ITPRID2 (Sperm specific antigen 2) in Canis lupus

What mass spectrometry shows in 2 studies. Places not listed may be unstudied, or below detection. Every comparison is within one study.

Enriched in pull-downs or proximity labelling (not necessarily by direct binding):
• anti-GFP pull-downs from MDCK-C7 cells expressing tagged human claudins or GFP; claudin 1 pull-down vs GFP alone: 2× (n=4)
• anti-GFP pull-downs from MDCK-C7 cells expressing tagged human claudins or GFP; claudin 18.1 pull-down vs GFP alone: quantified only in Claudin 18.1 (n=4)

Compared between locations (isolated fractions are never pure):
• gastrointestinal mucus from dogs; duodenum vs stomach: quantified only in Stomach (n=2)